# Oryctolagus cuniculus GSR (Glutathione-disulfide reductase)

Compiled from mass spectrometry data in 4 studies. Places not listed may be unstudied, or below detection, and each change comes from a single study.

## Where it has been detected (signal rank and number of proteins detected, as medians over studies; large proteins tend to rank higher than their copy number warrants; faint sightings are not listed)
- liver (Oryctolagus cuniculus with Rabbit haemorrhagic disease virus)  no. 300 of 1200 (1 study)
- liver  no. 280 of 800 (3 studies, 280 to 330)
- heart left ventricle  no. 800 of 4300 (1 study)